Ablim1 actin-binding LIM protein 1 isoform X1 in Cavia porcellus

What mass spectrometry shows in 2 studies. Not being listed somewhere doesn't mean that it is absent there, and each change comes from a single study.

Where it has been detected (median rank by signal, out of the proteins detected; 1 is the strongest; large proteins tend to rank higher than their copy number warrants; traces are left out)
retina: #1100 of 6600 (1 study)

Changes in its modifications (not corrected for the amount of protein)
S278 phosphorylation (XP_013013679.1): left ventricle free wall of guinea pig hearts | SB p38 inhibitor treatment vs no inhibitor, both in aortic constriction plus isoproterenol heart failure | 1.6× lower (n=4)
S280 phosphorylation (XP_013013679.1): left ventricle free wall of guinea pig hearts | SB p38 inhibitor treatment vs no inhibitor, both in aortic constriction plus isoproterenol heart failure | 2.1× lower (n=4)
S297 phosphorylation (XP_013013679.1): left ventricle free wall of guinea pig hearts | aortic constriction plus isoproterenol heart failure vs sham control | 1.7× higher (n=4)
S297 phosphorylation (XP_013013679.1): left ventricle free wall of guinea pig hearts | SB p38 inhibitor treatment vs no inhibitor, both in aortic constriction plus isoproterenol heart failure | 2.3× lower (n=4)
S404 phosphorylation (XP_013013679.1): left ventricle free wall of guinea pig hearts | SB p38 inhibitor treatment vs no inhibitor, both in aortic constriction plus isoproterenol heart failure | 1.6× lower (n=4)
S410 phosphorylation (XP_013013679.1): left ventricle free wall of guinea pig hearts | aortic constriction plus isoproterenol heart failure vs sham control | 1.5× lower (n=4)
S482 phosphorylation (XP_013013679.1): left ventricle free wall of guinea pig hearts | aortic constriction plus isoproterenol heart failure vs sham control | 1.4× lower (n=4)
T403 phosphorylation (XP_013013679.1): left ventricle free wall of guinea pig hearts | aortic constriction plus isoproterenol heart failure vs sham control | 1.4× higher (n=4)
T419 phosphorylation (XP_013013679.1): left ventricle free wall of guinea pig hearts | aortic constriction plus isoproterenol heart failure vs sham control | 1.5× lower (n=4)
T494 phosphorylation (XP_013013679.1): left ventricle free wall of guinea pig hearts | aortic constriction plus isoproterenol heart failure vs sham control | 1.8× lower (n=4)
Y486 phosphorylation (XP_013013679.1): left ventricle free wall of guinea pig hearts | aortic constriction plus isoproterenol heart failure vs sham control | 2× lower (n=4)